== Glycine betaine/carnitine/choline transport system permease (opuCd), Staphylococcus aureus [A0A0H2XFR2] ==

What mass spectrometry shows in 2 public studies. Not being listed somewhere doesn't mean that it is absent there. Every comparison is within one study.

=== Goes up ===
- 6 h vs 3 h of growth, in cells of Staphylococcus aureus USA300 LAC grown in TSB: 2.1x (n=4)
- 16 h vs 3 h of growth, in cells of Staphylococcus aureus USA300 LAC grown in TSB: 2.2x (n=4)
- cefazolin (16 µg/mL) vs untreated, in Staphylococcus aureus USA300 JE2 cultures in BHI broth: 3.1x (n=3)